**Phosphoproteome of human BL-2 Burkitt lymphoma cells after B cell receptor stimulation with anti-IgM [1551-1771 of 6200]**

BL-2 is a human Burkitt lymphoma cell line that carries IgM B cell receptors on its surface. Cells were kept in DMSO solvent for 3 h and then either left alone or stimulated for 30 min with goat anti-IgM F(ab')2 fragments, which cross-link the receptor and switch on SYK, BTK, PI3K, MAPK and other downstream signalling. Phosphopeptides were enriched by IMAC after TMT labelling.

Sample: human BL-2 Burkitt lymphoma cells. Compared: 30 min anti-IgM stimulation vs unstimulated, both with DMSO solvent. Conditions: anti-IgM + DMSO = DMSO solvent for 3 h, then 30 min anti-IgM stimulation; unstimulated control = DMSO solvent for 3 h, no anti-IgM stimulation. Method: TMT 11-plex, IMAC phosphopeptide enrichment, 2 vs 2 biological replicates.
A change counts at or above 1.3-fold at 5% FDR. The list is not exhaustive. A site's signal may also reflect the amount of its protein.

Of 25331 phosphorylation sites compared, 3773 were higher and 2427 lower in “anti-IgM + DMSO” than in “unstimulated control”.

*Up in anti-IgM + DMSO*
Symbol,Site,Accession,Protein name,Fold change
PRRC2B,S406,Q5JSZ5,Protein PRRC2B,2.4×
CD79A,Y210,P11912,B-cell antigen receptor complex-associated protein alpha chain,2.4×
KNSTRN,S171,Q9Y448,Small kinetochore-associated protein,2.4×
GTF2IRD2B,S516,Q6EKJ0,General transcription factor II-I repeat domain-containing protein 2B,2.4×
TEC,Y519,P42680,Tyrosine-protein kinase Tec,2.4×
FCHO2,T289,Q0JRZ9,F-BAR domain only protein 2,2.4×
PPP1R9B,S94,Q96SB3,Neurabin-2,2.4×
REXO1,S499,Q8N1G1,RNA exonuclease 1 homolog,2.4×
PRR14L,S437,Q5THK1,Protein PRR14L,2.4×
ZFYVE16,S939,Q7Z3T8,Zinc finger FYVE domain-containing protein 16,2.4×
PELI1,T262,Q96FA3,E3 ubiquitin-protein ligase pellino homolog 1,2.4×
DDX3Y,S77,O15523,ATP-dependent RNA helicase DDX3Y,2.4×
SERF2,S19,P84101,Small EDRK-rich factor 2,2.4×
CLN6,S31,Q9NWW5,Ceroid-lipofuscinosis neuronal protein 6,2.4×
USP8,S641,P40818,Ubiquitin carboxyl-terminal hydrolase 8,2.4×
DTX3L,S202,Q8TDB6,E3 ubiquitin-protein ligase DTX3L,2.4×
MRTFB,S921,Q9ULH7,Myocardin-related transcription factor B,2.4×
KIF15,T1144,Q9NS87,Kinesin-like protein KIF15,2.4×
APBB2,S123,Q92870,Amyloid beta precursor protein binding family B member 2,2.4×
FASN,T2204,P49327,Fatty acid synthase,2.4×
WDHD1,S374,O75717,WD repeat and HMG-box DNA-binding protein 1,2.4×
MADD,S818,Q8WXG6,MAP kinase-activating death domain protein,2.4×
DTX1,S183,Q86Y01,E3 ubiquitin-protein ligase DTX1,2.4×
CASP2,T158,P42575,Caspase-2,2.4×
MAP2K5,S311,Q13163,Dual specificity mitogen-activated protein kinase kinase 5,2.4×
SYNRG,S580,Q9UMZ2,Synergin gamma,2.4×
EEF1B2,S141,P24534,Elongation factor 1-beta,2.4×
CIC,S2330 and/or S2331 and/or T2335,Q96RK0,Protein capicua homolog,2.4×
MYO9B,T1346,Q13459,Unconventional myosin-IXb,2.4×
DOK3,S483,Q7L591,Docking protein 3,2.4×
MAP4K1,S171,Q92918,Mitogen-activated protein kinase kinase kinase kinase 1,2.4×
BTK,S180,Q06187,Tyrosine-protein kinase BTK,2.3×
CADPS,S261,Q9ULU8,Calcium-dependent secretion activator 1,2.3×
ZNF609,S413,O15014,Zinc finger protein 609,2.3×
PLCB3,S537,Q01970,"1-phosphatidylinositol 4,5-bisphosphate phosphodiesterase beta-3",2.3×
SLC7A6OS,S82,Q96CW6,Probable RNA polymerase II nuclear localization protein SLC7A6OS,2.3×
TOMM34,S160,Q15785,Mitochondrial import receptor subunit TOM34,2.3×
GPRIN1,S436,Q7Z2K8,G protein-regulated inducer of neurite outgrowth 1,2.3×
WNK1,T2382,Q9H4A3,Serine/threonine-protein kinase WNK1,2.3×
CDC5L,Y511,Q99459,Cell division cycle 5-like protein,2.3×
CDK14,S95,O94921,Cyclin-dependent kinase 14,2.3×
ZNF106,S452,Q9H2Y7,Zinc finger protein 106,2.3×
GPRIN1,S776,Q7Z2K8,G protein-regulated inducer of neurite outgrowth 1,2.3×
PRR14L,S945,Q5THK1,Protein PRR14L,2.3×
CWC25,S337,Q9NXE8,Pre-mRNA-splicing factor CWC25 homolog,2.3×
DDX10,S831,Q13206,Probable ATP-dependent RNA helicase DDX10,2.3×
SEC16A,T2054,O15027,Protein transport protein Sec16A,2.3×
MEPCE,S152,Q7L2J0,7SK snRNA methylphosphate capping enzyme,2.3×
HELZ,Y1758,P42694,Probable helicase with zinc finger domain,2.3×
DMD,S3490,P11532,Dystrophin,2.3×
INTS3,S1040,Q68E01,Integrator complex subunit 3,2.3×
OGFR,S403,Q9NZT2,Opioid growth factor receptor,2.3×
BLTP3B,T1367,A0JNW5,Bridge-like lipid transfer protein family member 3B,2.3×
RAI1,S1247,Q7Z5J4,Retinoic acid-induced protein 1,2.3×
RGCC,T99,Q9H4X1,Regulator of cell cycle RGCC,2.3×
FKBP15,S619,Q5T1M5,FK506-binding protein 15,2.3×
RIPK3,S367,Q9Y572,Receptor-interacting serine/threonine-protein kinase 3,2.3×
ADD3,T12,Q9UEY8,Gamma-adducin,2.3×
SHOC2,S85,Q9UQ13,Leucine-rich repeat protein SHOC-2,2.3×
BCL9,S102,O00512,B-cell CLL/lymphoma 9 protein,2.3×
CAST,S366,P20810,Calpastatin,2.3×
POLR1F,S316,Q3B726,DNA-directed RNA polymerase I subunit RPA43,2.3×
CEP131,S114,Q9UPN4,Centrosomal protein of 131 kDa,2.3×
NUP153,S516,P49790,Nuclear pore complex protein Nup153,2.3×
HCK,S261,P08631,Tyrosine-protein kinase HCK,2.3×
HDGF,S107,P51858,Hepatoma-derived growth factor,2.3×
DBNL,S178,Q9UJU6,Drebrin-like protein,2.3×
CEP55,S428,Q53EZ4,Centrosomal protein of 55 kDa,2.3×
DPF2,Y172,Q92785,Zinc finger protein ubi-d4,2.3×
EHBP1L1,S1218,Q8N3D4,EH domain-binding protein 1-like protein 1,2.3×
ARHGAP17,T513,Q68EM7,Rho GTPase-activating protein 17,2.3×
KAT5,S190,Q92993,Histone acetyltransferase KAT5,2.3×
COPB2,T828,P35606,Coatomer subunit beta',2.3×
CXCR4,S325,P61073,C-X-C chemokine receptor type 4,2.3×
REPS1,S667,Q96D71,RalBP1-associated Eps domain-containing protein 1,2.3×
ATG2B,S240,Q96BY7,Autophagy-related protein 2 homolog B,2.3×
PDS5A,S1097,Q29RF7,Sister chromatid cohesion protein PDS5 homolog A,2.3×
TOM1L2,S394,Q6ZVM7,TOM1-like protein 2,2.3×
RAB7A,Y183,P51149,Ras-related protein Rab-7a,2.3×
TP53BP2,S556,Q13625,Apoptosis-stimulating of p53 protein 2,2.3×
ZRANB2,Y114,O95218,Zinc finger Ran-binding domain-containing protein 2,2.3×
IVNS1ABP,S276,Q9Y6Y0,Influenza virus NS1A-binding protein,2.3×
STAMBP,S243,O95630,STAM-binding protein,2.3×
LRBA,Y1110,P50851,Lipopolysaccharide-responsive and beige-like anchor protein,2.3×
SH2B2,Y112,O14492,SH2B adapter protein 2,2.3×
CD2AP,Y409,Q9Y5K6,CD2-associated protein,2.3×
NBEAL2,T1867,Q6ZNJ1,Neurobeachin-like protein 2,2.3×
PIK3AP1,Y694,Q6ZUJ8,Phosphoinositide 3-kinase adapter protein 1,2.3×
MIEN1,T101,Q9BRT3,Migration and invasion enhancer 1,2.3×
PLCL2,S123,Q9UPR0,Inactive phospholipase C-like protein 2,2.3×
SPEN,S1278,Q96T58,Msx2-interacting protein,2.3×
MSN,T299,P26038,Moesin,2.3×
HIP1R,S441,O75146,Huntingtin-interacting protein 1-related protein,2.3×
LARP7,S300,Q4G0J3,La-related protein 7,2.3×
STMN1,S46,P16949,Stathmin,2.3×
FBXO5,S102,Q9UKT4,F-box only protein 5,2.3×
TNIP1,S77,Q15025,TNFAIP3-interacting protein 1,2.3×
INTS14,S387,Q96SY0,Integrator complex subunit 14,2.3×
DNAJA1,Y52,P31689,DnaJ homolog subfamily A member 1,2.3×
VAPB,T164,O95292,Vesicle-associated membrane protein-associated protein B/C,2.3×
LYN,S38,P07948,Tyrosine-protein kinase Lyn,2.3×
GART,S802,P22102,Trifunctional purine biosynthetic protein adenosine-3,2.3×
CHD4,T703,Q14839,Chromodomain-helicase-DNA-binding protein 4,2.3×
AP3B1,Y274,O00203,AP-3 complex subunit beta-1,2.3×
SETX,S641,Q7Z333,Probable helicase senataxin,2.3×
RALGAPA1,S711,Q6GYQ0,Ral GTPase-activating protein subunit alpha-1,2.3×
STX12,S139,Q86Y82,Syntaxin-12,2.3×
RUBCNL,S329,Q9H714,Protein associated with UVRAG as autophagy enhancer,2.3×
INPPL1,S300,O15357,"Phosphatidylinositol 3,4,5-trisphosphate 5-phosphatase 2",2.3×
UTP25,S10,Q68CQ4,U3 small nucleolar RNA-associated protein 25 homolog,2.3×
FLNB,S2107,O75369,Filamin-B,2.3×

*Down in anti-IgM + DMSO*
Gene name,Site,Accession,Protein name,Fold change
MKI67,T1091,P46013,Proliferation marker protein Ki-67,2×
ACIN1,S714,Q9UKV3,Apoptotic chromatin condensation inducer in the nucleus,2×
PPP1R9B,S192,Q96SB3,Neurabin-2,2×
SPRTN,S268,Q9H040,DNA-dependent metalloprotease SPRTN,2×
MICAL3,S649,Q7RTP6,[F-actin]-monooxygenase MICAL3,2×
BAZ1B,S312,Q9UIG0,Tyrosine-protein kinase BAZ1B,2×
NPM1,S218,P06748,Nucleophosmin,1.9×
ELAVL1,S202,Q15717,ELAV-like protein 1,1.9×
HECTD1,S1571,Q9ULT8,E3 ubiquitin-protein ligase HECTD1,1.9×
CENPF,S276,P49454,Centromere protein F,1.9×
MEPCE,S101,Q7L2J0,7SK snRNA methylphosphate capping enzyme,1.9×
RALGPS2,S296,Q86X27,Ras-specific guanine nucleotide-releasing factor RalGPS2,1.9×
DDX18,S105,Q9NVP1,ATP-dependent RNA helicase DDX18,1.9×
DYNC2I1,S249,Q8WVS4,Cytoplasmic dynein 2 intermediate chain 1,1.9×
INCENP,T292,Q9NQS7,Inner centromere protein,1.9×
AHCTF1,S1898,Q8WYP5,Protein ELYS,1.9×
NUSAP1,T231,Q9BXS6,Nucleolar and spindle-associated protein 1,1.9×
RALBP1,S463,Q15311,RalA-binding protein 1,1.9×
RANBP2,T1144,P49792,E3 SUMO-protein ligase RanBP2,1.9×
CWF19L2,T562,Q2TBE0,CWF19-like protein 2,1.9×
ERCC5,S318,P28715,DNA excision repair protein ERCC-5,1.9×
TET2,T1114,Q6N021,Methylcytosine dioxygenase TET2,1.9×
AFF4,S706,Q9UHB7,AF4/FMR2 family member 4,1.9×
GMIP,S885,Q9P107,GEM-interacting protein,1.9×
H1-3,T147,P16402,Histone H1.3,1.9×
CKAP2,T597,Q8WWK9,Cytoskeleton-associated protein 2,1.9×
SLC44A1,S644,Q8WWI5,Choline transporter-like protein 1,1.9×
NSD2,T110,O96028,Histone-lysine N-methyltransferase NSD2,1.9×
METTL3,S50,Q86U44,N(6)-adenosine-methyltransferase catalytic subunit METTL3,1.9×
MASTL,S452,Q96GX5,Serine/threonine-protein kinase greatwall,1.9×
NUP214,T1156,P35658,Nuclear pore complex protein Nup214,1.9×
NUMA1,S1862,Q14980,Nuclear mitotic apparatus protein 1,1.9×
SLX9,S203,Q9NSI2,Ribosome biogenesis protein SLX9 homolog,1.9×
MAP3K20,S781,Q9NYL2,Mitogen-activated protein kinase kinase kinase 20,1.9×
GPATCH4,T4,Q5T3I0,G patch domain-containing protein 4,1.9×
CAP1,S34,Q01518,Adenylyl cyclase-associated protein 1,1.9×
RANBP2,T1412,P49792,E3 SUMO-protein ligase RanBP2,1.9×
FSAF1,S279,Q8NDD1,40S small subunit processome assembly factor 1,1.9×
CDC20,S84,Q12834,Cell division cycle protein 20 homolog,1.9×
NEK1,T344,Q96PY6,Serine/threonine-protein kinase Nek1,1.9×
DPYSL2,T521,Q16555,Dihydropyrimidinase-related protein 2,1.9×
CHAF1B,T485,Q13112,Chromatin assembly factor 1 subunit B,1.9×
TRA2A,T213,Q13595,Transformer-2 protein homolog alpha,1.9×
POLA2,T130,Q14181,DNA polymerase alpha subunit B,1.9×
CCDC86,T344,Q9H6F5,Coiled-coil domain-containing protein 86,1.9×
CEP170,S356,Q5SW79,Centrosomal protein of 170 kDa,1.9×
DPYSL2,T512,Q16555,Dihydropyrimidinase-related protein 2,1.9×
KDM2A,T550,Q9Y2K7,Lysine-specific demethylase 2A,1.9×
GTSE1,S582,Q9NYZ3,G2 and S phase-expressed protein 1,1.9×
PRRC2C,T2673,Q9Y520,Protein PRRC2C,1.9×
HMGA1,T39,P17096,High mobility group protein HMG-I/HMG-Y,1.9×
ARHGEF2,S941,Q92974,Rho guanine nucleotide exchange factor 2,1.9×
SLAIN2,S413,Q9P270,SLAIN motif-containing protein 2,1.9×
DNMT1,T327,P26358,DNA (cytosine-5)-methyltransferase 1,1.9×
UNG,S14,P13051,Uracil-DNA glycosylase,1.9×
TMPO,S156,P42166,"Lamina-associated polypeptide 2, isoform alpha",1.9×
SLF2,S43,Q8IX21,SMC5-SMC6 complex localization factor protein 2,1.9×
HBS1L,S137,Q9Y450,HBS1-like protein,1.9×
JPT2,S30,Q9H910,Jupiter microtubule associated homolog 2,1.9×
EIF4A3,S12,P38919,Eukaryotic initiation factor 4A-III,1.9×
PAICS,S27,P22234,Bifunctional phosphoribosylaminoimidazole carboxylase/phosphoribosylaminoimidazole succinocarboxamide synthetase,1.9×
MYBL2,T440,P10244,Myb-related protein B,1.9×
SKA3,T217,Q8IX90,Spindle and kinetochore-associated protein 3,1.9×
ZKSCAN1,S330,P17029,Zinc finger protein with KRAB and SCAN domains 1,1.9×
OSBPL3,S437,Q9H4L5,Oxysterol-binding protein-related protein 3,1.9×
SP110,S296,Q9HB58,Sp110 nuclear body protein,1.9×
RIMS2,S1212,Q9UQ26,Regulating synaptic membrane exocytosis protein 2,1.9×
ZRANB2,S280,O95218,Zinc finger Ran-binding domain-containing protein 2,1.9×
SASH3,S110,O75995,SAM and SH3 domain-containing protein 3,1.9×
UBAP2,T657,Q5T6F2,Ubiquitin-associated protein 2,1.9×
ARHGAP12,S103,Q8IWW6,Rho GTPase-activating protein 12,1.9×
SMARCC1,T398,Q92922,SWI/SNF complex subunit SMARCC1,1.9×
NUSAP1,S276,Q9BXS6,Nucleolar and spindle-associated protein 1,1.9×
DPYSL2,T514,Q16555,Dihydropyrimidinase-related protein 2,1.9×
TASOR,T701,Q9UK61,Protein TASOR,1.9×
KLC1,S521,Q07866,Kinesin light chain 1,1.9×
XPC,S347,Q01831,DNA repair protein complementing XP-C cells,1.9×
SASH3,T61,O75995,SAM and SH3 domain-containing protein 3,1.9×
NCOR2,S1251,Q9Y618,Nuclear receptor corepressor 2,1.9×
ZGPAT,S373,Q8N5A5,Zinc finger CCCH-type with G patch domain-containing protein,1.9×
ESCO2,S75,Q56NI9,N-acetyltransferase ESCO2,1.9×
CWC15,T47,Q9P013,Spliceosome-associated protein CWC15 homolog,1.9×
NPAT,T1270,Q14207,Protein NPAT,1.9×
PHF3,S1975,Q92576,PHD finger protein 3,1.9×
CHTF18,S64,Q8WVB6,Chromosome transmission fidelity protein 18 homolog,1.9×
MKI67,S2837,P46013,Proliferation marker protein Ki-67,1.9×
BCOR,S367,Q6W2J9,BCL-6 corepressor,1.9×
CIPC,S10,Q9C0C6,CLOCK-interacting pacemaker,1.9×
ARPP21,T381,Q9UBL0,cAMP-regulated phosphoprotein 21,1.9×
EXOC1,S473,Q9NV70,Exocyst complex component 1,1.9×
RCC2,S50,Q9P258,Protein RCC2,1.9×
GPBP1,S272 and/or S276,Q86WP2,Vasculin,1.9×
CTDSPL2,T86,Q05D32,CTD small phosphatase-like protein 2,1.9×
EVI2B,S294,P34910,Protein EVI2B,1.9×
DNTTIP2,S189,Q5QJE6,Deoxynucleotidyltransferase terminal-interacting protein 2,1.9×
GTSE1,S187,Q9NYZ3,G2 and S phase-expressed protein 1,1.9×
R3HDM1,S302,Q15032,R3H domain-containing protein 1,1.9×
AGFG1,T177,P52594,Arf-GAP domain and FG repeat-containing protein 1,1.9×
AHCYL1,S68,O43865,S-adenosylhomocysteine hydrolase-like protein 1,1.9×
WEE1,T190,P30291,Wee1-like protein kinase,1.9×
PRIM2,T470,P49643,DNA primase large subunit,1.9×
KMT2E,S837,Q8IZD2,Inactive histone-lysine N-methyltransferase 2E,1.9×
NEDD4L,S487,Q96PU5,E3 ubiquitin-protein ligase NEDD4-like,1.9×
ARFGEF2,S240,Q9Y6D5,Brefeldin A-inhibited guanine nucleotide-exchange protein 2,1.9×
PAG1,S229,Q9NWQ8,Phosphoprotein associated with glycosphingolipid-enriched microdomains 1,1.9×
RSL1D1,S400,O76021,Ribosomal L1 domain-containing protein 1,1.9×
CENPC,S556,Q03188,Centromere protein C,1.9×
PPP1R18,T199,Q6NYC8,Phostensin,1.9×
DOCK7,S30,Q96N67,Dedicator of cytokinesis protein 7,1.9×
MKI67,S357,P46013,Proliferation marker protein Ki-67,1.9×